Title: Annexin A6 (Anxa6) in Mus musculus [P14824] (entries 1 to 218 of 654)

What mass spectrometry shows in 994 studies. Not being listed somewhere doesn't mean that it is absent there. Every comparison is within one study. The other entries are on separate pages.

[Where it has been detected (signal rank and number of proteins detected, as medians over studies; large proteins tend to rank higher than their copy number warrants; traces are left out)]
spleen T cells [rank 10 of 3300 (1 study)]
peritoneal mast cells [rank 19 of 4700 (1 study)]
activated splenocytes [rank 22 of 5000 (1 study)]
epididymal white adipose tissue [rank 24 of 4800 (5 studies, 14 to 87)]
gonadal white adipose tissue [rank 12 of 1000 (1 study)]
skin fibroblasts [rank 28 of 5400 (1 study)]
submandibular gland [rank 26 of 3900 (1 study)]
gonadal white adipocytes [rank 37 of 7600 (1 study)]
NCU10K cells [rank 26 of 3600 (1 study)]
pulmonary artery smooth muscle cells [rank 22 of 2200 (1 study)]
naive CD8+ T cells [rank 32 of 4700 (2 studies, 17 to 48)]
cytotoxic T cells [rank 39 of 6600 (5 studies, 29 to 43)]
T-cell blasts [rank 31 of 4100 (1 study)]
naive CD4+ T cells [rank 29 of 3500 (4 studies, 12 to 45)]
subcutaneous adipose tissue [rank 40 of 6200 (2 studies, 29 to 52)]
T cells [rank 39 of 5100 (4 studies, 24 to 89)]
type II pneumocytes [rank 22 of 1600 (1 study)]
dendritic cells [rank 13 of 560 (1 study)]
visceral adipose tissue [rank 44 of 6300 (2 studies, 32 to 56)]
gonadal adipose tissue [rank 45 of 6400 (1 study)]
lymph node fibroblastic reticular cells [rank 30 of 2800 (1 study)]
primary myoblasts [rank 42 of 5000 (2 studies, 17 to 67)]
γδT17 cells [rank 50 of 6100 (1 study)]
diaphragm [rank 51 of 6100 (1 study)]
natural killer cells [rank 44 of 4600 (2 studies, 20 to 69)]
lung fibroblasts [rank 57 of 7100 (1 study)]
kidney medullary cells [rank 44 of 4200 (1 study)]
MutuDC cells [rank 56 of 6400 (1 study)]
muscle stem cells [rank 55 of 5900 (2 studies, 32 to 78)]
cortical thymic epithelial cells [rank 39 of 2900 (1 study)]
activated CD4+ T cells [rank 49 of 4600 (2 studies, 39 to 59)]
CD4+ T cells [rank 57 of 6100 (9 studies, middle half 36 to 110)]
induced regulatory T cells [rank 46 of 3800 (1 study)]
blood basophils [rank 46 of 3700 (1 study)]
glomeruli [rank 77 of 9700 (1 study)]
pericytes [rank 57 of 5000 (1 study)]
Th17 cells [rank 54 of 4600 (2 studies, 35 to 74)]
spleen B cells [rank 62 of 5900 (2 studies, 55 to 69)]
spleen [rank 63 of 6100 (13 studies, middle half 33 to 140)]
mini-oocytes [rank 63 of 6000 (1 study)]
cardiac outflow tract [rank 69 of 6200 (1 study)]
back skin dermis [rank 38 of 1900 (1 study)]
subcutaneous white adipose tissue [rank 70 of 6100 (3 studies, 46 to 110)]
spinal cord neural stem cells [rank 67 of 5400 (1 study)]
peritoneal exudate cells [rank 65 of 4700 (1 study)]
muscle satellite cells [rank 49 of 2700 (1 study)]
trachea [rank 34 of 1300 (1 study)]
C2C12 myotubes [rank 58 of 3700 (4 studies, 34 to 87)]
alveolar type 2 cells [rank 59 of 3700 (1 study)]
rectus femoris muscle [rank 50 of 2700 (1 study)]
embryo head [rank 83 of 7400 (1 study)]
superior mesenteric artery [rank 49 of 2400 (1 study)]
sublingual gland [rank 62 of 3900 (1 study)]
muscle [rank 60 of 3500 (3 studies, 44 to 67)]
jejunum [rank 68 of 4500 (4 studies, 53 to 240)]
Th2 cells [rank 86 of 7200 (2 studies, 45 to 130)]
thoracic aorta [rank 70 of 4400 (2 studies, 62 to 77)]
bone marrow inflammatory monocytes [rank 88 of 6700 (1 study)]
flexor digitorum brevis muscle [rank 44 of 1700 (1 study)]
tenocytes [rank 91 of 6200 (1 study)]
aorta [rank 73 of 4000 (4 studies, 23 to 120)]
reprogrammed hepatocytes [rank 72 of 3800 (1 study)]
pancreatic cancer cells [rank 100 of 7100 (1 study)]
lung [rank 85 of 5000 (22 studies, middle half 41 to 130)]
middle cerebral artery [rank 40 of 1100 (1 study)]
NSC-34 cells [rank 98 of 6300 (1 study)]
back skin [rank 75 of 3600 (1 study)]
C2C12 myoblasts [rank 52 of 1700 (1 study)]
lymph node T cells [rank 110 of 7000 (1 study)]
B cells [rank 100 of 6000 (3 studies, 49 to 200)]
forepaw [rank 78 of 3500 (1 study)]
dorsal root ganglion macrophages [rank 57 of 1900 (1 study)]
CD8+ T cells [rank 110 of 6500 (15 studies, middle half 42 to 150)]
splenic CD4+ T cells [rank 55 of 1700 (1 study)]
lung tumor [rank 96 of 5000 (2 studies, 90 to 100)]
right atrium [rank 100 of 5500 (2 studies, 64 to 140)]
left atrium [rank 100 of 5300 (2 studies, 62 to 140)]
stomach [rank 130 of 7700 (3 studies, 110 to 310)]
ear dermis [rank 65 of 2000 (1 study)]
preosteoclasts [rank 110 of 5600 (1 study)]
blood myeloid cells [rank 120 of 6000 (1 study)]
extensor digitorum longus muscle [rank 88 of 3400 (2 studies, 37 to 140)]
cortical cultures [rank 100 of 4200 (1 study)]
germinal vesicle oocytes [rank 96 of 3800 (2 studies, 72 to 120)]
iKras PDAC cells [rank 110 of 5100 (1 study)]
bone marrow monocytes [rank 100 of 4100 (1 study)]
large intestine [rank 140 of 7300 (1 study)]
CLU177 cells [rank 100 of 4100 (1 study)]
cortical cultures (Mus musculus with Human alphaherpesvirus 1) [rank 100 of 4100 (1 study)]
LM3 cells [rank 120 of 5800 (1 study)]
C2C12 cells [rank 130 of 6100 (2 studies, 87 to 170)]
AML cells [rank 120 of 5600 (1 study)]
colon [rank 98 of 3300 (12 studies, middle half 79 to 140)]
ovary [rank 140 of 6900 (2 studies, 90 to 190)]
skeletal muscle [rank 94 of 3000 (18 studies, middle half 57 to 140)]
triceps brachii muscle [rank 77 of 2000 (1 study)]
lacrimal gland [rank 69 of 1500 (1 study)]
spinal cord macrophages [rank 170 of 8400 (1 study)]
B16-F10 cells [rank 160 of 7400 (1 study)]
sciatic nerve [rank 140 of 5500 (6 studies, 45 to 1400)]
hepatocellular carcinoma tumor [rank 61 of 1100 (1 study)]
calvarial osteoblasts [rank 130 of 4800 (1 study)]
aortic root [rank 92 of 2400 (1 study)]
full-grown oocytes [rank 110 of 3200 (2 studies, 89 to 120)]
TtT/GF cells [rank 84 of 2000 (1 study)]
pancreatic islets [rank 140 of 5500 (7 studies, 33 to 190)]
B16 cells [rank 140 of 5600 (1 study)]
lens fiber cells [rank 92 of 2300 (1 study)]
glomerular endothelial cells [rank 120 of 4000 (1 study)]
dorsal root ganglion [rank 170 of 7900 (3 studies, 96 to 190)]
mast cells [rank 160 of 6600 (1 study)]
small mesenteric artery [rank 67 of 1100 (1 study)]
aortic arch [rank 85 of 1700 (3 studies, 43 to 88)]
marginal zone B cells [rank 150 of 4900 (1 study)]
splenic marginal zone B cells [rank 150 of 4900 (1 study)]
thymus [rank 190 of 7800 (3 studies, 87 to 190)]
colon (Mus musculus with Citrobacter rodentium) [rank 140 of 4700 (1 study)]
activated B cells [rank 190 of 7800 (2 studies, 120 to 250)]
Purkinje cells [rank 110 of 2600 (1 study)]
mesangial cells [rank 130 of 3500 (1 study)]
tibialis anterior muscle [rank 95 of 1900 (4 studies, 79 to 130)]
cecum [rank 140 of 4200 (1 study)]
ventral tegmental area [rank 130 of 3200 (1 study)]
periodontal ligament [rank 50 of 500 (1 study)]
bone marrow-derived dendritic cells (Mus musculus with Murine coronavirus) [rank 120 of 2600 (1 study)]
lung endothelial cells [rank 70 of 900 (1 study)]
activated T cells [rank 110 of 2300 (1 study)]
ileum [rank 94 of 1600 (3 studies, 52 to 270)]
embryonic heart ventricle [rank 53 of 500 (1 study)]
adipose tissue [rank 190 of 6500 (1 study)]
tail tendon [rank 120 of 2300 (1 study)]
2-cell embryo [rank 100 of 1800 (2 studies, 100 to 110)]
1-cell embryo [rank 110 of 2000 (2 studies)]
pancreas [rank 170 of 4800 (4 studies, 61 to 210)]
fetal liver HSPCs [rank 150 of 3800 (1 study)]
alveolar macrophages [rank 160 of 4000 (1 study)]
brown adipose tissue [rank 150 of 3800 (12 studies, middle half 110 to 210)]
N9 microglia [rank 200 of 6300 (1 study)]
pancreatic epithelial cells [rank 190 of 5400 (1 study)]
bone marrow-derived dendritic cells [rank 140 of 2900 (2 studies, 95 to 180)]
prefrontal cortex [rank 200 of 5600 (4 studies, 160 to 310)]
gastrocnemius muscle [rank 120 of 2300 (8 studies, middle half 100 to 140)]
liver sinusoidal endothelial cells [rank 210 of 6500 (1 study)]
embryonic fibroblasts [rank 180 of 4800 (26 studies, middle half 110 to 330)]
soleus muscle [rank 140 of 2700 (9 studies, middle half 58 to 170)]
peritoneal macrophages [rank 230 of 6800 (1 study)]
heart left ventricle [rank 140 of 2500 (8 studies, middle half 88 to 190)]
splenic red pulp macrophages [rank 220 of 6400 (1 study)]
tendon [rank 130 of 2300 (3 studies, 110 to 380)]
left ventricle [rank 190 of 4600 (7 studies, 75 to 280)]
podocytes [rank 210 of 5500 (2 studies, 150 to 280)]
right ventricle [rank 200 of 4800 (4 studies, 100 to 220)]
spinal cord [rank 160 of 3300 (6 studies, 99 to 400)]
forearm bone [rank 230 of 6400 (1 study)]
4-cell embryo [rank 120 of 1700 (4 studies, 87 to 340)]
calvaria [rank 200 of 4600 (1 study)]
kidney glomerulus [rank 280 of 8800 (1 study)]
8-cell embryo [rank 130 of 1900 (4 studies, 92 to 380)]
kidney (Mus musculus with Mouse kidney parvovirus) [rank 140 of 2100 (1 study)]
muscle-tendon junction [rank 180 of 3400 (1 study)]
metaphase II oocytes [rank 120 of 1600 (1 study)]
quadriceps muscle [rank 170 of 3100 (3 studies, 100 to 290)]
prostate [rank 170 of 3100 (2 studies, 130 to 210)]
heart [rank 180 of 3300 (40 studies, middle half 140 to 230)]
lung tumor-derived cells [rank 130 of 1800 (1 study)]
ileum (Mus musculus with Schistosoma mansoni) [rank 100 of 1100 (1 study)]
cardiac endothelial cells [rank 140 of 2100 (1 study)]
MII oocytes [rank 190 of 3800 (4 studies, 100 to 380)]
oocytes [rank 140 of 2000 (8 studies, middle half 120 to 300)]
pelvis [rank 250 of 6100 (1 study)]
morula [rank 160 of 2400 (4 studies, 130 to 440)]
Hoxb8-derived neutrophils [rank 200 of 3900 (1 study)]
skeletal muscle endothelial cells [rank 92 of 810 (1 study)]
cardiomyocytes [rank 130 of 1600 (4 studies, 110 to 410)]
thalamus [rank 240 of 5200 (2 studies, 82 to 390)]
primary hepatocytes [rank 240 of 4900 (2 studies, 210 to 260)]
MH22a cells [rank 270 of 6300 (1 study)]
blastocyst [rank 220 of 4200 (5 studies, 220 to 950)]
cultured hippocampal neurons [rank 230 of 4400 (1 study)]
forebrain [rank 240 of 4700 (2 studies, 88 to 390)]
plantaris muscle [rank 61 of 300 (1 study)]
nucleus pulposus [rank 230 of 4300 (1 study)]
bEnd.3 cells [rank 260 of 5300 (2 studies, 160 to 370)]
MPC3 cells [rank 180 of 2500 (1 study)]
hepatocytes [rank 260 of 5300 (4 studies, 130 to 550)]
lens [rank 200 of 3100 (2 studies, 180 to 220)]
liver-recruited macrophages [rank 250 of 4600 (1 study)]
monocytic MDSCs [rank 160 of 1900 (1 study)]
cortical astrocytes [rank 230 of 3900 (2 studies, 10 to 450)]
heart infarct border zone [rank 200 of 2900 (1 study)]
hepatoma cells [rank 350 of 8600 (1 study)]
late 2-cell embryo [rank 270 of 5200 (2 studies, 180 to 360)]
hippocampal slice culture [rank 160 of 1800 (1 study)]
macrophages [rank 290 of 5500 (2 studies, 250 to 330)]
small intestine [rank 280 of 5200 (3 studies, 150 to 400)]
fibroblasts [rank 320 of 6400 (2 studies, 52 to 580)]
small cell lung cancer cells [rank 300 of 5700 (1 study)]
mammary tumor cells [rank 210 of 2800 (2 studies, 190 to 230)]
skin [rank 210 of 2600 (4 studies, 68 to 520)]
brain [rank 270 of 4400 (48 studies, middle half 200 to 470)]
cultured microglia [rank 340 of 7000 (1 study)]
liver [rank 280 of 4500 (97 studies, middle half 130 to 380)]
late 1-cell embryo [rank 300 of 5200 (2 studies, 200 to 410)]
sperm [rank 270 of 4200 (3 studies, 67 to 920)]
gastruloids [rank 300 of 5000 (1 study)]
intestinal dendritic cells [rank 100 of 580 (1 study)]
heart endothelial cells [rank 130 of 820 (1 study)]
synovial fluid [rank 200 of 2000 (1 study)]
blood progenitor cells [rank 400 of 8300 (1 study)]
corpus callosum [rank 320 of 5100 (2 studies, 240 to 400)]
oocytes and preimplantation embryos [rank 240 of 2600 (1 study)]
bone marrow pro/pre-B cells [rank 300 of 4200 (1 study)]
carotid artery [rank 81 of 300 (1 study)]
MIN6 cells [rank 350 of 5600 (2 studies, 66 to 640)]
glomerulus [rank 310 of 4200 (5 studies, 86 to 570)]
suprachiasmatic nucleus [rank 180 of 1500 (1 study)]
bone marrow-derived macrophages [rank 280 of 3600 (13 studies, middle half 230 to 400)]
CGR8 cells [rank 370 of 6000 (1 study)]